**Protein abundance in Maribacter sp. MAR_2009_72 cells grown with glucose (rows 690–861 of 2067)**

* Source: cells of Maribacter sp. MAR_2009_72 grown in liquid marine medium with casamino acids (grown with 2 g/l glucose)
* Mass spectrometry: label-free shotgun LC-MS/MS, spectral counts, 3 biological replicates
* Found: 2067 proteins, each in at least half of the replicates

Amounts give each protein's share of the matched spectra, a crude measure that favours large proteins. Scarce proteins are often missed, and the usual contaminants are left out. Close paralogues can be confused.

{"id": "WP_144803635.1", "protein": "C40 family peptidase", "amount (%)": 0.037}
{"id": "WP_144805442.1", "protein": "Gfo/Idh/MocA family oxidoreductase", "amount (%)": 0.037}
{"id": "WP_144803303.1", "protein": "SDR family oxidoreductase", "amount (%)": 0.037}
{"id": "WP_144804744.1", "protein": "M20/M25/M40 family metallo-hydrolase", "amount (%)": 0.037}
{"id": "WP_144800506.1", "protein": "peptidase M14", "amount (%)": 0.037}
{"id": "WP_144804534.1", "protein": "DUF2807 domain-containing protein", "amount (%)": 0.037}
{"id": "WP_144802871.1", "protein": "phosphoenolpyruvate carboxykinase (ATP)", "amount (%)": 0.037}
{"id": "WP_089262277.1", "protein": "Trk system potassium transporter TrkA", "amount (%)": 0.037}
{"id": "WP_144803617.1", "protein": "elongation factor 4", "amount (%)": 0.037}
{"id": "WP_144801701.1", "protein": "hypothetical protein", "amount (%)": 0.037}
{"id": "WP_144802862.1", "protein": "dihydroorotase", "amount (%)": 0.037}
{"id": "WP_144802721.1", "protein": "beta-phosphoglucomutase", "amount (%)": 0.037}
{"id": "WP_144803075.1", "protein": "hypothetical protein", "amount (%)": 0.037}
{"id": "WP_089262994.1", "protein": "aminodeoxychorismate/anthranilate synthase component II", "amount (%)": 0.037}
{"id": "WP_144800445.1", "protein": "DUF2817 domain-containing protein", "amount (%)": 0.037}
{"id": "WP_144800920.1", "protein": "DNA starvation/stationary phase protection protein", "amount (%)": 0.037}
{"id": "WP_144800545.1", "protein": "NADP-dependent oxidoreductase", "amount (%)": 0.037}
{"id": "WP_058103007.1", "protein": "response regulator transcription factor", "amount (%)": 0.037}
{"id": "WP_089261506.1", "protein": "cysteine synthase family protein", "amount (%)": 0.037}
{"id": "WP_144801487.1", "protein": "ketoacyl-ACP synthase III", "amount (%)": 0.037}
{"id": "WP_144801084.1", "protein": "efflux RND transporter periplasmic adaptor subunit", "amount (%)": 0.037}
{"id": "WP_144801918.1", "protein": "prephenate dehydratase", "amount (%)": 0.037}
{"id": "WP_089259722.1", "protein": "type IX secretion system membrane protein PorP/SprF", "amount (%)": 0.037}
{"id": "WP_089259563.1", "protein": "NYN domain-containing protein", "amount (%)": 0.037}
{"id": "WP_089259434.1", "protein": "replication-associated recombination protein A", "amount (%)": 0.036}
{"id": "WP_144800416.1", "protein": "hypothetical protein", "amount (%)": 0.036}
{"id": "WP_144805647.1", "protein": "exo-alpha-sialidase", "amount (%)": 0.036}
{"id": "WP_144800196.1", "protein": "LPS-assembly protein LptD", "amount (%)": 0.036}
{"id": "WP_144800737.1", "protein": "glucose-1-phosphate thymidylyltransferase", "amount (%)": 0.036}
{"id": "WP_144800508.1", "protein": "VWA domain-containing protein", "amount (%)": 0.036}
{"id": "WP_144800644.1", "protein": "SDR family oxidoreductase", "amount (%)": 0.036}
{"id": "WP_144805378.1", "protein": "FKBP-type peptidyl-prolyl cis-trans isomerase", "amount (%)": 0.036}
{"id": "WP_089261116.1", "protein": "acetyl-CoA carboxylase biotin carboxyl carrier protein", "amount (%)": 0.036}
{"id": "WP_089259658.1", "protein": "peptide chain release factor 1", "amount (%)": 0.036}
{"id": "WP_144802180.1", "protein": "DUF4287 domain-containing protein", "amount (%)": 0.036}
{"id": "WP_144804172.1", "protein": "hypothetical protein", "amount (%)": 0.036}
{"id": "WP_144802400.1", "protein": "sigma-54-dependent Fis family transcriptional regulator", "amount (%)": 0.036}
{"id": "WP_144805617.1", "protein": "VCBS repeat-containing protein", "amount (%)": 0.036}
{"id": "WP_144802141.1", "protein": "ribosome biogenesis GTPase Der", "amount (%)": 0.036}
{"id": "WP_144801054.1", "protein": "xylose isomerase", "amount (%)": 0.036}
{"id": "WP_144803030.1", "protein": "M61 family metallopeptidase", "amount (%)": 0.036}
{"id": "WP_144800447.1", "protein": "proline dehydrogenase family protein", "amount (%)": 0.036}
{"id": "WP_089260479.1", "protein": "alanine dehydrogenase", "amount (%)": 0.035}
{"id": "WP_144800764.1", "protein": "aldo/keto reductase", "amount (%)": 0.035}
{"id": "WP_144803207.1", "protein": "serine/threonine protein phosphatase", "amount (%)": 0.035}
{"id": "WP_144800625.1", "protein": "gamma-glutamyltransferase", "amount (%)": 0.035}
{"id": "WP_089260823.1", "protein": "ABC transporter ATP-binding protein", "amount (%)": 0.035}
{"id": "WP_089259367.1", "protein": "dodecin domain-containing protein", "amount (%)": 0.035}
{"id": "WP_144803153.1", "protein": "nitronate monooxygenase", "amount (%)": 0.035}
{"id": "WP_186435528.1", "protein": "ThuA domain-containing protein", "amount (%)": 0.034}
{"id": "WP_144805064.1", "protein": "mannonate dehydratase", "amount (%)": 0.034}
{"id": "WP_144803421.1", "protein": "alanine racemase", "amount (%)": 0.034}
{"id": "WP_144802083.1", "protein": "DUF3108 domain-containing protein", "amount (%)": 0.034}
{"id": "WP_089261964.1", "protein": "tRNA guanosine(34) transglycosylase Tgt", "amount (%)": 0.034}
{"id": "WP_144805197.1", "protein": "HD domain-containing protein", "amount (%)": 0.034}
{"id": "WP_144803962.1", "protein": "TIM barrel protein", "amount (%)": 0.034}
{"id": "WP_144801628.1", "protein": "orotate phosphoribosyltransferase", "amount (%)": 0.034}
{"id": "WP_144804923.1", "protein": "NIPSNAP family protein", "amount (%)": 0.034}
{"id": "WP_144800360.1", "protein": "2-isopropylmalate synthase", "amount (%)": 0.034}
{"id": "WP_144805333.1", "protein": "aldehyde dehydrogenase (NADP(+))", "amount (%)": 0.034}
{"id": "WP_144803806.1", "protein": "CoA transferase subunit A", "amount (%)": 0.034}
{"id": "WP_144803766.1", "protein": "F0F1 ATP synthase subunit A", "amount (%)": 0.034}
{"id": "WP_144803690.1", "protein": "GH3 auxin-responsive promoter family protein", "amount (%)": 0.034}
{"id": "WP_089259710.1", "protein": "quinone-dependent dihydroorotate dehydrogenase", "amount (%)": 0.034}
{"id": "WP_144804684.1", "protein": "VCBS repeat-containing protein", "amount (%)": 0.034}
{"id": "WP_144801828.1", "protein": "efflux RND transporter permease subunit", "amount (%)": 0.034}
{"id": "WP_144804642.1", "protein": "", "amount (%)": 0.034}
{"id": "WP_144801758.1", "protein": "M15 family metallopeptidase", "amount (%)": 0.034}
{"id": "WP_144804338.1", "protein": "DNA polymerase III subunit alpha", "amount (%)": 0.034}
{"id": "WP_144800654.1", "protein": "histidine phosphatase family protein", "amount (%)": 0.033}
{"id": "WP_089262815.1", "protein": "signal recognition particle-docking protein FtsY", "amount (%)": 0.033}
{"id": "WP_144801845.1", "protein": "UDP-N-acetylmuramoyl-L-alanine--D-glutamate ligase", "amount (%)": 0.033}
{"id": "WP_144802143.1", "protein": "", "amount (%)": 0.033}
{"id": "WP_089261226.1", "protein": "SPFH domain-containing protein", "amount (%)": 0.033}
{"id": "WP_144802454.1", "protein": "hypothetical protein", "amount (%)": 0.033}
{"id": "WP_144802786.1", "protein": "acylase", "amount (%)": 0.033}
{"id": "WP_179213229.1", "protein": "DUF1573 domain-containing protein", "amount (%)": 0.033}
{"id": "WP_144801457.1", "protein": "bacillithiol biosynthesis cysteine-adding enzymeBshC", "amount (%)": 0.033}
{"id": "WP_144803288.1", "protein": "bifunctional hydroxymethylpyrimidine kinase/phosphomethylpyrimidine kinase", "amount (%)": 0.033}
{"id": "WP_144805668.1", "protein": "DUF1343 domain-containing protein", "amount (%)": 0.033}
{"id": "WP_144805610.1", "protein": "glycoside hydrolase family 32 protein", "amount (%)": 0.033}
{"id": "WP_144804729.1", "protein": "aldo/keto reductase", "amount (%)": 0.033}
{"id": "WP_144803043.1", "protein": "G-D-S-L family lipolytic protein", "amount (%)": 0.033}
{"id": "WP_144803224.1", "protein": "SDR family NAD(P)-dependent oxidoreductase", "amount (%)": 0.033}
{"id": "WP_186435527.1", "protein": "universal stress protein", "amount (%)": 0.033}
{"id": "WP_144802038.1", "protein": "SDR family oxidoreductase", "amount (%)": 0.033}
{"id": "WP_144800486.1", "protein": "cysteine synthase CysM", "amount (%)": 0.033}
{"id": "WP_144800645.1", "protein": "glutaminyl-peptide cyclotransferase", "amount (%)": 0.033}
{"id": "WP_144801558.1", "protein": "ribosome-associated translation inhibitor RaiA", "amount (%)": 0.033}
{"id": "WP_144800441.1", "protein": "DNA gyrase/topoisomerase IV subunit A", "amount (%)": 0.033}
{"id": "WP_144804638.1", "protein": "5-(carboxyamino)imidazole ribonucleotide synthase", "amount (%)": 0.033}
{"id": "WP_089260220.1", "protein": "TetR/AcrR family transcriptional regulator", "amount (%)": 0.033}
{"id": "WP_144804893.1", "protein": "Gfo/Idh/MocA family oxidoreductase", "amount (%)": 0.033}
{"id": "WP_144803783.1", "protein": "aldo/keto reductase", "amount (%)": 0.033}
{"id": "WP_089262414.1", "protein": "methylenetetrahydrofolate reductase", "amount (%)": 0.033}
{"id": "WP_144803227.1", "protein": "aldo/keto reductase", "amount (%)": 0.032}
{"id": "WP_144801076.1", "protein": "malate dehydrogenase (quinone)", "amount (%)": 0.032}
{"id": "WP_144800228.1", "protein": "GDP-mannose 4,6-dehydratase", "amount (%)": 0.032}
{"id": "WP_144800413.1", "protein": "septum formation inhibitor Maf", "amount (%)": 0.032}
{"id": "WP_144800973.1", "protein": "universal stress protein", "amount (%)": 0.032}
{"id": "WP_144801301.1", "protein": "homoserine kinase", "amount (%)": 0.032}
{"id": "WP_144804379.1", "protein": "histidine ammonia-lyase", "amount (%)": 0.032}
{"id": "WP_144804789.1", "protein": "alkaline phosphatase", "amount (%)": 0.032}
{"id": "WP_144800746.1", "protein": "long-chain fatty acid--CoA ligase", "amount (%)": 0.032}
{"id": "WP_144805092.1", "protein": "formyltetrahydrofolate deformylase", "amount (%)": 0.032}
{"id": "WP_089262455.1", "protein": "DUF2183 domain-containing protein", "amount (%)": 0.032}
{"id": "WP_089259340.1", "protein": "Holliday junction branch migration DNA helicase RuvB", "amount (%)": 0.032}
{"id": "WP_144800284.1", "protein": "RNA-directed DNA polymerase", "amount (%)": 0.032}
{"id": "WP_144800212.1", "protein": "polysaccharide deacetylase family protein", "amount (%)": 0.032}
{"id": "WP_144801630.1", "protein": "SRPBCC family protein", "amount (%)": 0.032}
{"id": "WP_144805671.1", "protein": "phosphoenolpyruvate synthase", "amount (%)": 0.032}
{"id": "WP_144803814.1", "protein": "serine hydrolase", "amount (%)": 0.032}
{"id": "WP_144805653.1", "protein": "imidazolonepropionase", "amount (%)": 0.032}
{"id": "WP_186435571.1", "protein": "DUF4038 domain-containing protein", "amount (%)": 0.032}
{"id": "WP_144805219.1", "protein": "family 20 glycosylhydrolase", "amount (%)": 0.032}
{"id": "WP_089259455.1", "protein": "30S ribosomal protein S14", "amount (%)": 0.032}
{"id": "WP_089260961.1", "protein": "tryptophan 2,3-dioxygenase", "amount (%)": 0.032}
{"id": "WP_144804365.1", "protein": "Gfo/Idh/MocA family oxidoreductase", "amount (%)": 0.032}
{"id": "WP_144803433.1", "protein": "ABC transporter ATP-binding protein", "amount (%)": 0.032}
{"id": "WP_144805000.1", "protein": "LacI family DNA-binding transcriptional regulator", "amount (%)": 0.032}
{"id": "WP_036152169.1", "protein": "30S ribosomal protein S11", "amount (%)": 0.032}
{"id": "WP_144801823.1", "protein": "YpdA family putative bacillithiol disulfide reductase", "amount (%)": 0.032}
{"id": "WP_144801766.1", "protein": "FAD:protein FMN transferase", "amount (%)": 0.031}
{"id": "WP_144800338.1", "protein": "penicillin acylase family protein", "amount (%)": 0.031}
{"id": "WP_089258687.1", "protein": "DUF3078 domain-containing protein", "amount (%)": 0.031}
{"id": "WP_144802715.1", "protein": "alpha-amylase", "amount (%)": 0.031}
{"id": "WP_089260969.1", "protein": "hypothetical protein", "amount (%)": 0.031}
{"id": "WP_144805420.1", "protein": "cysteine desulfurase", "amount (%)": 0.031}
{"id": "WP_144803252.1", "protein": "carbonic anhydrase", "amount (%)": 0.031}
{"id": "WP_144804281.1", "protein": "alpha-hydroxy-acid oxidizing protein", "amount (%)": 0.031}
{"id": "WP_144800252.1", "protein": "Gfo/Idh/MocA family oxidoreductase", "amount (%)": 0.031}
{"id": "WP_144801967.1", "protein": "sulfatase", "amount (%)": 0.031}
{"id": "WP_144802027.1", "protein": "glutamate racemase", "amount (%)": 0.031}
{"id": "WP_186435616.1", "protein": "hypothetical protein", "amount (%)": 0.031}
{"id": "WP_144803989.1", "protein": "dNTP triphosphohydrolase", "amount (%)": 0.03}
{"id": "WP_089261325.1", "protein": "TIGR00730 family Rossman fold protein", "amount (%)": 0.03}
{"id": "WP_089262320.1", "protein": "cell division protein FtsZ", "amount (%)": 0.03}
{"id": "WP_144801613.1", "protein": "D-alanine--D-alanine ligase", "amount (%)": 0.03}
{"id": "WP_144800213.1", "protein": "hypothetical protein", "amount (%)": 0.03}
{"id": "WP_089262239.1", "protein": "type I methionyl aminopeptidase", "amount (%)": 0.03}
{"id": "WP_144805556.1", "protein": "amidohydrolase family protein", "amount (%)": 0.03}
{"id": "WP_144800235.1", "protein": "tRNA uridine-5-carboxymethylaminomethyl(34) synthesis GTPase MnmE", "amount (%)": 0.03}
{"id": "WP_144800324.1", "protein": "DegT/DnrJ/EryC1/StrS family aminotransferase", "amount (%)": 0.03}
{"id": "WP_144801367.1", "protein": "PQQ-dependent sugar dehydrogenase", "amount (%)": 0.03}
{"id": "WP_144803722.1", "protein": "glycosyltransferase family 2 protein", "amount (%)": 0.03}
{"id": "WP_144805478.1", "protein": "alkaline phosphatase family protein", "amount (%)": 0.03}
{"id": "WP_144805288.1", "protein": "ABC-F family ATP-binding cassette domain-containing protein", "amount (%)": 0.03}
{"id": "WP_144804096.1", "protein": "NAD-dependent epimerase/dehydratase family protein", "amount (%)": 0.03}
{"id": "WP_144804608.1", "protein": "pyridoxine 5'-phosphate synthase", "amount (%)": 0.03}
{"id": "WP_144800680.1", "protein": "endolytic transglycosylase MltG", "amount (%)": 0.03}
{"id": "WP_089260913.1", "protein": "gliding motility-associated protein GldE", "amount (%)": 0.03}
{"id": "WP_144804019.1", "protein": "RagB/SusD family nutrient uptake outer membrane protein", "amount (%)": 0.029}
{"id": "WP_186435589.1", "protein": "PD40 domain-containing protein", "amount (%)": 0.029}
{"id": "WP_144804727.1", "protein": "hypothetical protein", "amount (%)": 0.029}
{"id": "WP_089260489.1", "protein": "Gfo/Idh/MocA family oxidoreductase", "amount (%)": 0.029}
{"id": "WP_089263058.1", "protein": "dienelactone hydrolase family protein", "amount (%)": 0.029}
{"id": "WP_089259172.1", "protein": "Dabb family protein", "amount (%)": 0.029}
{"id": "WP_144800437.1", "protein": "acyl-CoA reductase", "amount (%)": 0.029}
{"id": "WP_144803808.1", "protein": "CoA transferase subunit B", "amount (%)": 0.029}
{"id": "WP_089260554.1", "protein": "hypothetical protein", "amount (%)": 0.029}
{"id": "WP_144800611.1", "protein": "DNA mismatch repair protein MutS", "amount (%)": 0.029}
{"id": "WP_144803393.1", "protein": "OsmC family protein", "amount (%)": 0.029}
{"id": "WP_089262850.1", "protein": "TIM barrel protein", "amount (%)": 0.029}
{"id": "WP_089262156.1", "protein": "DUF5606 domain-containing protein", "amount (%)": 0.029}
{"id": "WP_144804287.1", "protein": "bifunctional aldolase/short-chain dehydrogenase", "amount (%)": 0.029}
{"id": "WP_089258864.1", "protein": "aspartate kinase", "amount (%)": 0.029}
{"id": "WP_144803072.1", "protein": "TonB-dependent receptor", "amount (%)": 0.029}
{"id": "WP_144804779.1", "protein": "hypothetical protein", "amount (%)": 0.029}
{"id": "WP_144800879.1", "protein": "c-type cytochrome", "amount (%)": 0.029}
{"id": "WP_089259446.1", "protein": "50S ribosomal protein L23", "amount (%)": 0.029}
{"id": "WP_144805146.1", "protein": "ABC transporter ATP-binding protein", "amount (%)": 0.029}
{"id": "WP_144800733.1", "protein": "DUF2892 domain-containing protein", "amount (%)": 0.029}